Gallus gallus NP_990737.2, Y-box-binding protein 3

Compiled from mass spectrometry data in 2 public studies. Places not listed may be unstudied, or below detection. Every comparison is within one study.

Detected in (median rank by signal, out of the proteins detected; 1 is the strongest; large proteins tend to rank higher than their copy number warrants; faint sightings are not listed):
  DF-1 cells: #610 of 2800 (1 study)
  DF-1 cells (Gallus gallus with Infectious bursal disease virus): #850 of 2900 (1 study)
  egg tooth: #970 of 1400 (1 study)
  upper beak epithelium: #1000 of 1500 (1 study)